**Homo sapiens ZNF502 Zinc finger protein 502 [Q8TBZ5]**

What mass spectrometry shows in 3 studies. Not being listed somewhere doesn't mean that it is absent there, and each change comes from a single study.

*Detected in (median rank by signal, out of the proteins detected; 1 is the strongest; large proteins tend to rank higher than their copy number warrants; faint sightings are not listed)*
- D283 Med cells [#6700 of 9600 (1 study)]

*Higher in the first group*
- human neural stem cells differentiated in culture for 14 days vs human neural stem cells in culture; 14 days of differentiation (PBS) vs undifferentiated: 1.7-fold (n=3)
- human HEK293T cells; cysteine-free medium vs complete medium (24 h): 2.7-fold (n=4)